== Rattus norvegicus D3Z874 (Uncharacterized protein) ==

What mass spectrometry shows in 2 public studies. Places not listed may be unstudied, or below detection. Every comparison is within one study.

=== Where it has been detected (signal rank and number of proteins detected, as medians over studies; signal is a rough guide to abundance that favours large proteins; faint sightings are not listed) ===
• primitive heart tube [rank 680 of 7100 (1 study)]

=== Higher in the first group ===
• membrane-enriched fraction of rat L6 myoblast cell line differentiated into myotubes; 3 days of differentiation vs undifferentiated myoblasts: 4.2x (n=3)
• membrane-enriched fraction of rat L6 myoblast cell line differentiated into myotubes; 7-day myotubes vs undifferentiated myoblasts: 17x (n=3)